Title: Protein RALF-like 22 (RALFL22) in Arabidopsis thaliana

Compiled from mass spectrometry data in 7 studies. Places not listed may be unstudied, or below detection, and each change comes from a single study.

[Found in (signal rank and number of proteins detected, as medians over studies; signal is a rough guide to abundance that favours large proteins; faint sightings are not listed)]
root  no. 980 of 7100 (4 studies, 480 to 1100)
cell suspension culture  no. 3000 of 4800 (1 study)
whole plant  no. 4300 of 7500 (2 studies, 2400 to 6100)